**PF3D7_1312900 (Eukaryotic translation initation factor 4 gamma) in Plasmodium falciparum**

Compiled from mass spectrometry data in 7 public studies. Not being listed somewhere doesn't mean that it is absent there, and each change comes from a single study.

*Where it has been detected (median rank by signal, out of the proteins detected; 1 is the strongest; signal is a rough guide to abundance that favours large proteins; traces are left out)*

  asexual blood stage (Plasmodium falciparum with Homo sapiens) | #490 of 5900 (1 study)
  cultured cells | #510 of 3800 (2 studies, 420 to 600)
  gametocytes | #780 of 4300 (1 study)
  cultured cells (Plasmodium falciparum with Homo sapiens) | #670 of 2500 (1 study)
  stage V gametocytes | #990 of 2300 (1 study)

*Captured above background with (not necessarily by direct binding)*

  PhIL1-BirA-GFP with biotin vs wild-type 3D7 with biotin — streptavidin pull-downs from Plasmodium falciparum PfPhIL1-BirA-GFP blood-stage parasites vs streptavidin pull-downs from Plasmodium falciparum 3D7 blood-stage parasites — 2.2x (n=2)
  PfAP2-P-3HA pull-down vs control pull-down — anti-HA immunoprecipitates from Plasmodium falciparum DiCre clone II3 parasites in human erythrocytes at 16 h post-invasion — 2.2x (n=3)